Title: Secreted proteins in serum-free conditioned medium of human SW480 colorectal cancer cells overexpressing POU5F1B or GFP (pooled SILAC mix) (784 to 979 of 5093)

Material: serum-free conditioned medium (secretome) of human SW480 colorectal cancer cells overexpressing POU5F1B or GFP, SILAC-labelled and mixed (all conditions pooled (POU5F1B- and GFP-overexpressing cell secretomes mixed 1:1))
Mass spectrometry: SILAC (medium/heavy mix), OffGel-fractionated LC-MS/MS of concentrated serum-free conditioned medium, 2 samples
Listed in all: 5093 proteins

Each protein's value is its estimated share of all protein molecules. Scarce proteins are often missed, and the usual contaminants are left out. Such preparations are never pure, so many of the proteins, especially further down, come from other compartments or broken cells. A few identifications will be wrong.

Large ribosomal subunit protein uL24 (RPL26/RPL26L1): 110 ppm, known location: cytoplasm; Probable RNA-binding protein EIF1AD (EIF1AD): 110 ppm, known location: nucleus; m7GpppX diphosphatase (DCPS): 110 ppm, known location: cytoplasm and nucleus; Eukaryotic peptide chain release factor subunit 1 (ETF1): 110 ppm, known location: cytoplasm; Galactose mutarotase (GALM): 110 ppm, known location: cytoplasm; Dickkopf-related protein 3 (DKK3): 110 ppm, known location: secreted; T-complex protein 1 subunit eta (CCT7): 110 ppm, known location: cytoplasm; Histone H2AX (H2AX/H2AC1): 110 ppm, known location: nucleus and chromosome; Ubiquitin-conjugating enzyme E2 H (UBE2H): 110 ppm; ADP-ribosylation factor 5 (ARF5): 110 ppm, known location: Golgi and cytoplasm; 3-hydroxyisobutyryl-CoA hydrolase, mitochondrial (HIBCH): 110 ppm, known location: mitochondrion; Small ribosomal subunit protein eS27 (RPS27): 110 ppm, known location: cytoplasm and nucleus; FACT complex subunit SPT16 (SUPT16H): 110 ppm, known location: nucleus and chromosome; Tetraspanin-4 (TSPAN4): 110 ppm, known location: cell membrane; Cadherin-3 (CDH3): 110 ppm, known location: cell membrane; Eukaryotic translation initiation factor 5 (EIF5): 110 ppm, known location: cytoplasm; Peptidyl-prolyl cis-trans isomerase E (PPIE): 110 ppm, known location: nucleus; GMP synthase [glutamine-hydrolyzing] (GMPS): 110 ppm, known location: cytoplasm and cytosol; Far upstream element-binding protein 1 (FUBP1): 110 ppm, known location: nucleus; Bcl-2-like protein 15 (BCL2L15): 110 ppm; N-alpha-acetyltransferase 10 (NAA10): 110 ppm, known location: cytoplasm and nucleus; Ras-related protein Rab-5C (RAB5C): 110 ppm, known location: cell membrane and early endosome membrane; Clathrin heavy chain 1 (CLTC): 110 ppm, known location: cytoplasmic vesicle membrane and membrane.
Retinal rod rhodopsin-sensitive cGMP 3',5'-cyclic phosphodiesterase subunit delta (PDE6D): 110 ppm, known location: cytoplasm and cytosol; Oxaloacetate tautomerase FAHD1, mitochondrial (FAHD1): 110 ppm, known location: mitochondrion and cytoplasm; Tyrosine-protein phosphatase non-receptor type substrate 1 (SIRPA/SIRPB1): 110 ppm, known location: membrane; Pre-mRNA-processing factor 19 (PRPF19): 110 ppm, known location: nucleus and nucleoplasm; NADH-cytochrome b5 reductase 2 (CYB5R2): 110 ppm; Protein TFG (TFG): 110 ppm, known location: endoplasmic reticulum; Adapter molecule crk (CRK): 110 ppm, known location: cytoplasm and cell membrane; Eukaryotic translation initiation factor 3 subunit I (EIF3I): 110 ppm, known location: cytoplasm; Membrane-associated progesterone receptor component 1 (PGRMC1): 110 ppm, known location: microsome membrane and smooth endoplasmic reticulum membrane; Large ribosomal subunit protein eL36 (RPL36): 110 ppm, known location: cytoplasm and cytosol; N-acetyl-D-glucosamine kinase (NAGK): 110 ppm; PHD finger-like domain-containing protein 5A (PHF5A): 110 ppm, known location: nucleus; RuvB-like 2 (RUVBL2): 110 ppm, known location: nucleus and nucleoplasm; Multiple inositol polyphosphate phosphatase 1 (MINPP1): 110 ppm, known location: endoplasmic reticulum and secreted; Hepatoma-derived growth factor-related protein 3 (HDGFL3): 110 ppm, known location: nucleus; Ras suppressor protein 1 (RSU1): 110 ppm; Glutathione-specific gamma-glutamylcyclotransferase 2 (CHAC2): 110 ppm, known location: cytoplasm and cytosol; Serine/threonine-protein phosphatase 5 (PPP5C): 110 ppm, known location: nucleus and cytoplasm; Integrin beta-1 (ITGB1): 110 ppm, known location: cell membrane and cell projection; Guanine nucleotide exchange factor MSS4 (RABIF): 110 ppm; Ubiquitin carboxyl-terminal hydrolase 14 (USP14): 110 ppm, known location: cytoplasm and cell membrane; Glutamine synthetase (GLUL): 110 ppm, known location: cytoplasm and cytosol; Mitochondrial peptide methionine sulfoxide reductase (MSRA): 110 ppm, known location: mitochondrion and cytoplasm.
Density-regulated protein (DENR): 110 ppm, known location: cytoplasm; Small ribosomal subunit protein uS4 (RPS9): 110 ppm, known location: cytoplasm and nucleus; Adenylate kinase isoenzyme 1 (AK1): 110 ppm, known location: cytoplasm; Glutathione S-transferase theta-1 (GSTT1): 110 ppm, known location: cytoplasm; Proline-rich acidic protein 1 (PRAP1): 100 ppm, known location: secreted and endoplasmic reticulum; Inosine-5'-monophosphate dehydrogenase 2 (IMPDH2): 100 ppm, known location: cytoplasm and nucleus; Biliverdin reductase A (BLVRA): 100 ppm, known location: cytoplasm and cytosol; mRNA export factor RAE1 (RAE1): 100 ppm, known location: cytoplasm and nucleus; Casein kinase II subunit alpha (CSNK2A1/CSNK2A3): 100 ppm, known location: nucleus; Large ribosomal subunit protein eL38 (RPL38): 100 ppm, known location: cytoplasm; Lymphocyte function-associated antigen 3 (CD58): 100 ppm, known location: cell membrane; Src substrate cortactin (CTTN): 100 ppm, known location: cytoplasm and cytoskeleton; Proteasome activator complex subunit 3 (PSME3): 100 ppm, known location: nucleus and cytoplasm; Ephrin type-A receptor 4 (EPHA4): 100 ppm, known location: cell membrane and cell projection; Insulin-like growth factor-binding protein-like 1 (IGFBPL1): 100 ppm, known location: secreted; Small ribosomal subunit protein eS19 (RPS19): 100 ppm, known location: cytoplasm and nucleus; Charged multivesicular body protein 4b (CHMP4B): 100 ppm, known location: cytoplasm and cytosol; NHP2-like protein 1 (SNU13): 100 ppm, known location: nucleus and nucleolus; Signal recognition particle 9 kDa protein (SRP9): 100 ppm, known location: cytoplasm; Glycogen phosphorylase, brain form (PYGB): 100 ppm; N-acetylgalactosamine-6-sulfatase (GALNS): 100 ppm, known location: lysosome; PDZ and LIM domain protein 1 (PDLIM1): 100 ppm, known location: cytoplasm and cytoskeleton; DnaJ homolog subfamily B member 11 (DNAJB11): 100 ppm, known location: endoplasmic reticulum.
Nucleosome assembly protein 1-like 1 (NAP1L1): 100 ppm, known location: nucleus and melanosome; Glucosamine 6-phosphate N-acetyltransferase (GNPNAT1): 100 ppm, known location: Golgi and endosome membrane; Large ribosomal subunit protein uL14 (RPL23): 100 ppm, known location: cytoplasm; Lysyl oxidase homolog 4 (LOXL4): 100 ppm, known location: secreted and extracellular space; Glyoxylate reductase/hydroxypyruvate reductase (GRHPR): 99 ppm; Intercellular adhesion molecule 2 (ICAM2): 99 ppm, known location: membrane and cell projection; NAD(P)H dehydrogenase [quinone] 1 (NQO1): 99 ppm, known location: cytoplasm and cytosol; Neutral alpha-glucosidase AB (GANAB): 99 ppm, known location: endoplasmic reticulum and Golgi; Large ribosomal subunit protein uL22 (RPL17): 99 ppm, known location: cytoplasm; Sorting nexin-12 (SNX12): 98 ppm, known location: membrane; Peptidyl-prolyl cis-trans isomerase-like 1 (PPIL1): 98 ppm, known location: nucleus; Glutamate--cysteine ligase catalytic subunit (GCLC): 98 ppm; X-ray repair cross-complementing protein 5 (XRCC5): 97 ppm, known location: nucleus and nucleolus; Activator of 90 kDa heat shock protein ATPase homolog 1 (AHSA1): 97 ppm, known location: cytoplasm and cytosol; Prefoldin subunit 4 (PFDN4): 97 ppm, known location: nucleus and cytoplasm; Nuclear migration protein nudC (NUDC): 97 ppm, known location: cytoplasm and cytoskeleton; Phosphoacetylglucosamine mutase (PGM3): 96 ppm; Serine hydroxymethyltransferase, cytosolic (SHMT1): 96 ppm, known location: cytoplasm; Calpastatin (CAST): 96 ppm; Leucine-rich repeat neuronal protein 4 (LRRN4): 96 ppm, known location: membrane; Dihydropteridine reductase (QDPR): 96 ppm; Apoptosis-inducing factor 1, mitochondrial (AIFM1): 96 ppm, known location: mitochondrion and cytoplasm; GDP-L-fucose synthase (GFUS): 95 ppm.
Fructose-bisphosphate aldolase C (ALDOC): 95 ppm; Methylthioribulose-1-phosphate dehydratase (APIP): 95 ppm, known location: cytoplasm; Protein Hikeshi (HIKESHI): 94 ppm, known location: cytoplasm and cytosol; Coatomer subunit alpha (COPA): 94 ppm, known location: cytoplasm and Golgi; Tripeptidyl-peptidase 2 (TPP2): 93 ppm; Cell division control protein 42 homolog (CDC42): 92 ppm, known location: cell membrane and cytoplasm; Ribonuclease pancreatic (RNASE1): 92 ppm, known location: secreted; Tetraspanin-9 (TSPAN9): 92 ppm, known location: membrane; Septin-2 (SEPTIN2): 92 ppm, known location: cytoplasm and cytoskeleton; Myosin-9 (MYH9): 92 ppm, known location: cytoplasm and cytoskeleton; Mediator of RNA polymerase II transcription subunit 17 (MED17): 91 ppm, known location: nucleus; Kinectin (KTN1): 91 ppm, known location: endoplasmic reticulum; Importin subunit alpha-1 (KPNA2): 91 ppm, known location: cytoplasm and nucleus; Enoyl-CoA delta isomerase 1, mitochondrial (ECI1): 91 ppm, known location: mitochondrion; Peroxiredoxin-5, mitochondrial (PRDX5): 91 ppm, known location: mitochondrion and cytoplasm; Alpha-endosulfine (ENSA): 91 ppm, known location: cytoplasm; CCHC-type zinc finger nucleic acid binding protein (CNBP): 91 ppm, known location: nucleus and cytoplasm; Sialate O-acetylesterase (SIAE): 90 ppm, known location: lysosome and cytoplasm; Leucine-rich alpha-2-glycoprotein (LRG1): 90 ppm, known location: secreted; Cysteine-rich motor neuron 1 protein (CRIM1): 90 ppm, known location: secreted and cell membrane; MIT domain-containing protein 1 (MITD1): 90 ppm, known location: late endosome membrane and midbody; Interferon-induced transmembrane protein 2 (IFITM2): 90 ppm, known location: cell membrane and lysosome; Small ribosomal subunit protein eS1 (RPS3A): 89 ppm, known location: cytoplasm and nucleus.
Activated RNA polymerase II transcriptional coactivator p15 (SUB1): 89 ppm, known location: nucleus; Twinfilin-1 (TWF1): 89 ppm, known location: cytoplasm and cytoskeleton; Annexin A6 (ANXA6): 89 ppm, known location: cytoplasm and melanosome; Ribosomal protein eL42-like (RPL36AL): 88 ppm, known location: cytoplasm; Protocadherin-1 (PCDH1): 88 ppm, known location: cell junction and cell membrane; Methylosome protein WDR77 (WDR77): 88 ppm, known location: nucleus and cytoplasm; N-acetylglucosamine-6-sulfatase (GNS): 88 ppm, known location: lysosome; Eukaryotic translation initiation factor 2 subunit 1 (EIF2S1): 88 ppm, known location: cytoplasm and stress granule; T-complex protein 1 subunit delta (CCT4): 87 ppm, known location: cytoplasm and melanosome; Splicing factor 3B subunit 3 (SF3B3): 87 ppm, known location: nucleus; von Willebrand factor A domain-containing protein 1 (VWA1): 87 ppm, known location: secreted and extracellular space; Fatty acid synthase (FASN): 87 ppm, known location: cytoplasm and melanosome; Aspartate--tRNA ligase, cytoplasmic (DARS1): 87 ppm, known location: cytoplasm and cytosol; DnaJ homolog subfamily C member 8 (DNAJC8): 87 ppm, known location: nucleus; Ubiquinol-cytochrome-c reductase complex assembly factor 3 (UQCC3): 87 ppm, known location: mitochondrion; Alpha-1,6-mannosylglycoprotein 6-beta-N-acetylglucosaminyltransferase A (MGAT5): 87 ppm, known location: Golgi and secreted; Urokinase plasminogen activator surface receptor (PLAUR): 87 ppm, known location: cell membrane and cell projection; Selenide, water dikinase 1 (SEPHS1): 86 ppm, known location: cell membrane and nucleus; Torsin-1B (TOR1B): 86 ppm, known location: endoplasmic reticulum and nucleus; Kallikrein-10 (KLK10): 86 ppm, known location: secreted; Large ribosomal subunit protein eL30 (RPL30): 86 ppm, known location: cytoplasm; THUMP domain-containing protein 1 (THUMPD1): 85 ppm; Methylosome subunit pICln (CLNS1A): 85 ppm, known location: cytoplasm and cytosol.
Adenylyl cyclase-associated protein 1 (CAP1): 85 ppm, known location: cell membrane; Septin-11 (SEPTIN11): 85 ppm, known location: cytoplasm and cytoskeleton; Alpha-N-acetylgalactosaminidase (NAGA): 85 ppm, known location: lysosome; Zinc finger protein 428 (ZNF428): 85 ppm; Coronin-1B (CORO1B): 85 ppm, known location: cytoplasm and cytoskeleton; Importin-5 (IPO5): 85 ppm, known location: cytoplasm and nucleus; Beta-1,4-glucuronyltransferase 1 (B4GAT1): 84 ppm, known location: Golgi; Superkiller complex protein 8 (SKIC8): 84 ppm, known location: nucleus and cytoplasm; Nicotinate phosphoribosyltransferase (NAPRT): 84 ppm, known location: cytoplasm and cytosol; Small glutamine-rich tetratricopeptide repeat-containing protein alpha (SGTA): 84 ppm, known location: cytoplasm and nucleus; 26S proteasome non-ATPase regulatory subunit 2 (PSMD2): 84 ppm; N-acetylgalactosaminyltransferase 7 (GALNT7): 83 ppm, known location: Golgi; Catenin beta-1 (CTNNB1): 83 ppm, known location: cytoplasm and nucleus; Protein kinase C and casein kinase substrate in neurons protein 2 (PACSIN2): 83 ppm, known location: cytoplasm and cytoskeleton; Contactin-1 (CNTN1): 83 ppm, known location: cell membrane; Protein archease (ZBTB8OS): 83 ppm; D-glucuronyl C5-epimerase (GLCE): 82 ppm, known location: Golgi; Chondroadherin (CHAD): 82 ppm, known location: secreted and extracellular space; Ras-related protein Rab-14 (RAB14): 82 ppm, known location: recycling endosome and early endosome membrane; Mannosyl-oligosaccharide 1,2-alpha-mannosidase IA (MAN1A1): 82 ppm, known location: Golgi; 26S proteasome non-ATPase regulatory subunit 11 (PSMD11): 81 ppm, known location: nucleus and cytoplasm; Ran guanine nucleotide release factor (RANGRF): 81 ppm, known location: nucleus and cytoplasm; Protein phosphatase methylesterase 1 (PPME1): 81 ppm.
Calnexin (CANX): 81 ppm, known location: endoplasmic reticulum and mitochondrion; 28S rRNA (cytosine(4447)-C(5))-methyltransferase (NOP2): 81 ppm, known location: nucleus and nucleolus; 26S proteasome non-ATPase regulatory subunit 9 (PSMD9): 81 ppm; Proteasome activator complex subunit 2 (PSME2): 80 ppm; Mitochondrial import inner membrane translocase subunit Tim8 A (TIMM8A): 80 ppm, known location: mitochondrion; Protein S100-A10 (S100A10): 80 ppm; E3 ubiquitin-protein ligase NEDD4 (NEDD4): 80 ppm, known location: cytoplasm and nucleus; Ubiquitin recognition factor in ER-associated degradation protein 1 (UFD1): 80 ppm, known location: nucleus and cytoplasm; Heat shock 70 kDa protein 13 (HSPA13): 80 ppm, known location: microsome and endoplasmic reticulum; Polypeptide N-acetylgalactosaminyltransferase 10 (GALNT10): 79 ppm, known location: Golgi; Transcriptional regulator protein Pur-beta (PURB): 79 ppm, known location: nucleus; Regulation of nuclear pre-mRNA domain-containing protein 1B (RPRD1B): 79 ppm, known location: nucleus; Protein-L-isoaspartate O-methyltransferase domain-containing protein 1 (PCMTD1): 78 ppm, known location: cytoplasm and membrane; Cyclin-dependent kinases regulatory subunit 1 (CKS1B): 78 ppm; Mitogen-activated protein kinase 1 (MAPK1): 78 ppm, known location: cytoplasm and cytoskeleton; Hypoxia up-regulated protein 1 (HYOU1): 77 ppm, known location: endoplasmic reticulum; BRCA2 and CDKN1A-interacting protein (BCCIP): 77 ppm, known location: nucleus and cytoplasm; Heterogeneous nuclear ribonucleoprotein A3 (HNRNPA3): 77 ppm, known location: nucleus; Cation-independent mannose-6-phosphate receptor (IGF2R): 77 ppm, known location: Golgi and endosome membrane; Inosine triphosphate pyrophosphatase (ITPA): 77 ppm, known location: cytoplasm; Protein ARV1 (ARV1): 77 ppm, known location: endoplasmic reticulum; Endoplasmic reticulum resident protein 44 (ERP44): 77 ppm, known location: endoplasmic reticulum; Neuronal pentraxin receptor (NPTXR): 77 ppm, known location: membrane.
Serine/threonine-protein phosphatase 2A 65 kDa regulatory subunit A alpha isoform (PPP2R1A): 76 ppm, known location: cytoplasm and nucleus; Calponin-2 (CNN2): 76 ppm; Frataxin, mitochondrial (FXN): 76 ppm, known location: mitochondrion and cytoplasm; Drebrin (DBN1): 76 ppm, known location: cytoplasm and cell projection; Mitochondrial intermembrane space import and assembly protein 40 (CHCHD4): 75 ppm, known location: mitochondrion; Exosome complex component RRP41 (EXOSC4): 75 ppm, known location: cytoplasm and nucleus; IST1 homolog (IST1): 75 ppm, known location: cytoplasmic vesicle and cytoplasm; HLA class I histocompatibility antigen, C alpha chain (HLA-C): 75 ppm, known location: cell membrane and endoplasmic reticulum; Prostaglandin reductase 1 (PTGR1): 74 ppm, known location: cytoplasm; Guanine nucleotide-binding protein G(I)/G(S)/G(T) subunit beta-2 (GNB2): 74 ppm, known location: cytoplasm and perinuclear region; Ragulator complex protein LAMTOR5 (LAMTOR5): 74 ppm, known location: lysosome and cytoplasm; MYG1 exonuclease (MYG1): 74 ppm, known location: nucleus and nucleoplasm.